**Echinoderm microtubule-associated protein-like 2 (Eml2), Mus musculus (entries 1 to 199 of 399)**

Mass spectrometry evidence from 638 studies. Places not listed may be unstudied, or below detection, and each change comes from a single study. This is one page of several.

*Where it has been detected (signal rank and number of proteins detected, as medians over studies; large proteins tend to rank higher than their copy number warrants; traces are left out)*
- glomeruli  #160 of 9700 (1 study)
- nucleus pulposus  #260 of 4300 (1 study)
- kidney glomerulus  #390 of 8800 (1 study)
- thoracic aorta  #370 of 4400 (2 studies, 270 to 480)
- blood basophils  #340 of 3700 (1 study)
- aortic root  #300 of 2400 (1 study)
- alveolar type 2 cells  #380 of 3700 (1 study)
- lung neutrophils  #420 of 4000 (2 studies, 410 to 430)
- midbrain  #500 of 5100 (1 study)
- peripheral nerve  #390 of 2900 (1 study)
- olfactory bulb  #520 of 4800 (2 studies, 170 to 860)
- lens fiber cells  #360 of 2300 (1 study)
- large intestine  #680 of 7300 (1 study)
- peritoneal mast cells  #550 of 4700 (1 study)
- CGR8 cells  #620 of 6000 (1 study)
- bone marrow neutrophils  #510 of 4000 (3 studies, 320 to 890)
- B16 cells  #620 of 5600 (1 study)
- brain endothelial cells  #580 of 4300 (5 studies, 530 to 1200)
- thalamus  #860 of 8800 (1 study)
- right atrium  #690 of 5500 (2 studies, 680 to 700)
- subcutaneous adipose tissue  #740 of 6200 (2 studies, 630 to 860)
- paw skin  #790 of 6900 (2 studies, 740 to 840)
- visceral adipose tissue  #750 of 6300 (2 studies, 670 to 840)
- aorta  #510 of 2800 (6 studies, 260 to 570)
- lens  #540 of 3100 (2 studies, 380 to 700)
- forebrain  #860 of 7600 (1 study)
- lung fibroblasts  #880 of 7100 (1 study)
- saliva  #550 of 2700 (1 study)
- left atrium  #790 of 5300 (2 studies, 760 to 820)
- cancer-associated fibroblasts  #810 of 5500 (1 study)
- cortical thymic epithelial cells  #600 of 2900 (1 study)
- superior mesenteric artery  #570 of 2400 (1 study)
- aortic arch  #510 of 1900 (2 studies, 300 to 730)
- LLC cells  #860 of 5500 (1 study)
- macrophages  #920 of 5500 (2 studies, 660 to 1200)
- rectus femoris muscle  #640 of 2700 (1 study)
- sciatic nerve  #930 of 5500 (6 studies, 370 to 1100)
- stomach  #1100 of 7700 (3 studies, 690 to 1400)
- γδT17 cells  #1000 of 6100 (1 study)
- osteoclasts  #760 of 3400 (1 study)
- synovial fluid  #580 of 2000 (1 study)
- mast cells  #1100 of 6600 (1 study)
- muscle-tendon junction  #760 of 3400 (1 study)
- gonadal adipose tissue  #1100 of 6400 (1 study)
- lung  #940 of 5000 (21 studies, middle half 700 to 1100)
- mesangial cells  #790 of 3500 (1 study)
- distal colon  #1000 of 6000 (1 study)
- cortical astrocytes  #1100 of 6500 (1 study)
- colon (Mus musculus with Citrobacter rodentium)  #920 of 4700 (1 study)
- circle of Willis  #850 of 4000 (1 study)
- preMegE bone marrow progenitors  #890 of 4200 (1 study)
- glomerulus  #900 of 4200 (5 studies, 440 to 1800)
- naive CD4+ T cells  #870 of 3800 (3 studies, 620 to 2000)
- cardiomyocytes  #900 of 3900 (2 studies, 680 to 1100)
- muscle stem cells  #1100 of 5900 (2 studies, 700 to 1500)
- left ventricle  #1000 of 4700 (6 studies, 730 to 1400)
- right ventricle  #1000 of 4800 (4 studies, 740 to 1100)
- hematopoietic stem cells  #1100 of 4900 (2 studies, 610 to 1500)
- pluripotent stem cells  #1300 of 7000 (1 study)
- dorsal root ganglion  #1400 of 7900 (3 studies, 1200 to 2200)
- heart infarct border zone  #850 of 2900 (1 study)
- N9 microglia  #1300 of 6300 (1 study)
- astrocytes  #1300 of 6200 (1 study)
- epididymal white adipose tissue  #1200 of 5500 (4 studies, 160 to 1800)
- tenocytes  #1300 of 6200 (1 study)
- natural killer cells  #1100 of 4600 (2 studies, 1100 to 1200)
- heart  #1100 of 3800 (30 studies, middle half 850 to 1400)
- kidney tubules  #1300 of 6100 (2 studies, 870 to 1800)
- blood myeloid cells  #1300 of 6000 (1 study)
- spinal cord macrophages  #1600 of 8400 (1 study)
- reprogrammed hepatocytes  #1100 of 3800 (1 study)
- cerebrospinal fluid  #770 of 1900 (3 studies, 630 to 960)
- ventral tegmental area  #1000 of 3200 (1 study)
- proximal colon  #1400 of 5900 (1 study)
- AML cells  #1300 of 5600 (1 study)
- lineage-negative bone marrow cells  #1100 of 4000 (1 study)
- cardiac outflow tract  #1400 of 6200 (1 study)
- lung tumor  #1300 of 5000 (2 studies, 810 to 1800)
- heart left ventricle  #1100 of 3500 (6 studies, 960 to 1600)
- quadriceps muscle  #1000 of 3100 (3 studies, 980 to 1700)
- brainstem  #1300 of 5000 (2 studies, 1200 to 1400)
- colon  #1100 of 3300 (12 studies, middle half 910 to 1300)
- subcutaneous white adipose tissue  #1500 of 6100 (3 studies, 1200 to 2000)
- preCFU-E bone marrow progenitors  #1200 of 4400 (1 study)
- pericytes  #1300 of 5000 (1 study)
- bEnd.3 cells  #1400 of 5300 (2 studies)
- cochlea  #680 of 1300 (1 study)
- extensor digitorum longus muscle  #1100 of 3400 (2 studies, 710 to 1500)
- skeletal muscle  #1100 of 3300 (15 studies, middle half 860 to 1400)
- cecum  #1300 of 4200 (1 study)
- Ba/F3 cells  #1400 of 4900 (3 studies, 1300 to 1900)
- spleen  #1600 of 6600 (11 studies, middle half 1300 to 2300)
- diaphragm  #1500 of 6100 (1 study)
- soleus muscle  #1300 of 4200 (7 studies, 740 to 1700)
- gastrocnemius muscle  #1100 of 3100 (6 studies, 660 to 1400)
- leukemia stem cells  #1500 of 6100 (2 studies, 760 to 2300)
- Hoxb8-derived macrophages  #1400 of 5100 (2 studies, 1300 to 1500)
- flexor digitorum brevis muscle  #820 of 1700 (1 study)
- small intestine  #1600 of 6000 (2 studies, 1000 to 2100)
- skin  #1000 of 2600 (3 studies, 850 to 1700)
- tear fluid  #730 of 1300 (2 studies, 630 to 830)
- spinal cord  #1200 of 3300 (5 studies, 660 to 1600)
- middle cerebral artery  #660 of 1100 (1 study)
- blood plasma  #630 of 960 (1 study)
- calvaria  #1400 of 4600 (1 study)
- small mesenteric artery  #670 of 1100 (1 study)
- reticulocytes  #1000 of 2500 (1 study)
- kidney (Mus musculus with Mouse kidney parvovirus)  #940 of 2100 (1 study)
- MutuDC cells  #1700 of 6400 (1 study)
- ileum  #1600 of 6100 (1 study)
- bone marrow monocytes  #1300 of 4100 (1 study)
- adipose tissue  #1700 of 6500 (1 study)
- orthotopic ovarian tumor  #630 of 930 (1 study)
- kidney  #1500 of 5500 (22 studies, middle half 1000 to 1700)
- hypothalamus  #1300 of 3900 (9 studies, middle half 870 to 1600)
- submandibular gland  #1300 of 3900 (1 study)
- sublingual gland  #1300 of 3900 (1 study)
- ovary  #1800 of 6900 (2 studies, 1100 to 2500)
- jejunum  #1600 of 5400 (3 studies, 1200 to 2800)
- RAW264.7 cells  #1600 of 5300 (3 studies, 1100 to 2300)
- Hoxb8-derived neutrophils  #1400 of 3900 (1 study)
- Hepa 1-6 cells  #1700 of 6100 (2 studies, 1500 to 1900)
- liver endothelial cells  #1400 of 4100 (1 study)
- preosteoclasts  #1600 of 5600 (1 study)
- bone marrow  #1500 of 4400 (4 studies, 670 to 1700)
- liver sinusoidal endothelial cells  #1800 of 6500 (1 study)
- podocytes  #1600 of 5500 (2 studies, 320 to 3000)
- AML12 cells  #1400 of 4100 (3 studies, 1100 to 1600)
- CD4+ T cells  #1900 of 7100 (7 studies, 1200 to 2800)
- mixed forebrain culture  #1300 of 3300 (1 study)
- cardiac endothelial cells  #1000 of 2100 (1 study)
- small cell lung cancer cells  #1700 of 5700 (1 study)
- cultured hippocampal neurons  #1500 of 4400 (1 study)
- MH22a cells  #1800 of 6300 (1 study)
- activated CD4+ T cells  #1600 of 4600 (2 studies, 1500 to 1600)
- forearm bone  #1800 of 6400 (1 study)
- intestinal epithelial cells  #2000 of 7300 (1 study)
- pancreatic islets  #1800 of 5700 (6 studies, 1200 to 3700)
- ear dermis  #1000 of 2000 (1 study)
- marginal zone B cells  #1600 of 4900 (1 study)
- splenic marginal zone B cells  #1700 of 4900 (1 study)
- B cells  #1800 of 6000 (3 studies, 1500 to 2300)
- iKras PDAC cells  #1700 of 5100 (1 study)
- cortico-hippocampal neurons  #1500 of 3800 (1 study)
- induced regulatory T cells  #1500 of 3800 (1 study)
- brain  #1800 of 5400 (39 studies, middle half 1400 to 2300)
- BV-2 cells  #1900 of 6000 (5 studies, 1000 to 2400)
- microglia  #1900 of 6000 (7 studies, 1100 to 4100)
- pelvis  #1900 of 6100 (1 study)
- Paneth cells (Mus musculus with Salmonella enterica)  #1600 of 4600 (1 study)
- B16-F10 cells  #2100 of 7400 (1 study)
- hippocampal neurons  #2100 of 7300 (2 studies, 1500 to 2700)
- alveolar macrophages  #1600 of 4000 (1 study)
- pancreas  #2100 of 7400 (2 studies, 1900 to 2300)
- back skin dermis  #1100 of 1900 (1 study)
- cytotoxic T cells  #2000 of 6600 (5 studies, 1800 to 2400)
- hepatoma cells  #2300 of 8600 (1 study)
- femur  #2000 of 6200 (1 study)
- intestine  #1900 of 6000 (4 studies, 720 to 3800)
- glomerular endothelial cells  #1600 of 4000 (1 study)
- cerebral cortex  #1900 of 5600 (12 studies, middle half 1500 to 2300)
- bone marrow inflammatory monocytes  #2000 of 6700 (1 study)
- thymus  #2300 of 7800 (3 studies, 2200 to 2400)
- triceps brachii muscle  #1100 of 2000 (1 study)
- sperm  #1700 of 4600 (2 studies, 1200 to 2200)
- colonic mucus  #1000 of 1500 (1 study)
- embryonic stem cells  #1900 of 5600 (15 studies, middle half 1600 to 2300)
- nucleus accumbens  #1900 of 5400 (1 study)
- prostate  #1400 of 3100 (2 studies)
- Th2 cells  #2200 of 7200 (2 studies, 2000 to 2400)
- striatum  #2000 of 6100 (6 studies, 840 to 2500)
- tibialis anterior muscle  #1300 of 2400 (2 studies, 780 to 1800)
- skin fibroblasts  #1900 of 5400 (1 study)
- Hoxb8-FL cells  #1300 of 2600 (1 study)
- spleen B cells  #2000 of 5900 (2 studies, 1800 to 2200)
- activated B cells  #2300 of 7800 (2 studies, 1700 to 2900)
- bone marrow-derived macrophages  #1900 of 5100 (11 studies, middle half 1400 to 1900)
- small intestine epithelium  #1700 of 4200 (2 studies, 1600 to 1900)
- blood progenitor cells  #2400 of 8300 (1 study)
- lymph node T cells  #2200 of 7000 (1 study)
- naive CD8+ T cells  #1800 of 4700 (2 studies, 1200 to 2500)
- C2C12 myoblasts  #1100 of 1700 (1 study)
- tendon  #1500 of 3000 (2 studies, 1400 to 1600)
- Paneth cells  #1800 of 4600 (1 study)
- brown adipose tissue  #1800 of 4600 (9 studies, middle half 1400 to 2200)
- peritoneal exudate cells  #1900 of 4700 (1 study)
- muscle  #1600 of 3500 (2 studies, 1500 to 1700)
- C2C12 myotubes  #1700 of 3800 (3 studies, 1600 to 4300)
- mini-oocytes  #2200 of 6000 (1 study)
- T-cell blasts  #1800 of 4100 (1 study)
- activated T cells  #1300 of 2300 (1 study)
- liver  #2000 of 5100 (76 studies, middle half 1400 to 2300)
- hippocampus  #2000 of 4800 (33 studies, middle half 1600 to 2300)
- IMG microglial cells  #2500 of 7700 (2 studies, 2300 to 2700)
- abscess interface (Mus musculus with Staphylococcus aureus)  #1300 of 2200 (1 study)
- colon epithelial cells  #2400 of 6800 (3 studies, 2300 to 3200)
- hematopoietic progenitor cells  #2300 of 6600 (1 study)
- Th17 cells  #1900 of 4600 (2 studies, 1400 to 2500)
- NSC-34 cells  #2300 of 6300 (1 study)